# HVO_1093 probable S-adenosylmethionine-dependent methyltransferase, Haloferax volcanii

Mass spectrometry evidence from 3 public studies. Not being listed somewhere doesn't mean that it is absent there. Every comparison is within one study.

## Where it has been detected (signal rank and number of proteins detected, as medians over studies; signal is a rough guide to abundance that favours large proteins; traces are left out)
cultured cells | no. 490 of 2100 (2 studies, 480 to 500)

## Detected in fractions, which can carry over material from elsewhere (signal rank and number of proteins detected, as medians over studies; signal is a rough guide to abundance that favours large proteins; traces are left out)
cultured cells, soluble fraction | no. 340 of 2200 (1 study)
cultured cells, membranes | no. 650 of 2200 (1 study)